== PPFIA binding protein 1 (PPFIBP1), Canis lupus ==

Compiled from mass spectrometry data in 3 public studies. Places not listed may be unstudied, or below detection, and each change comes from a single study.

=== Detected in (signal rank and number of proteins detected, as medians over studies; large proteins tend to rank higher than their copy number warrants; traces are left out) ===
• endothelial colony-forming cells — #920 of 7200 (1 study)
• MDCK cells (Canis lupus familiaris with Influenza A virus) — #770 of 1300 (1 study)
• SI-6 cells (Canis lupus familiaris with Influenza A virus) — #800 of 1300 (1 study)
• mammary tumor — #1000 of 2000 (1 study)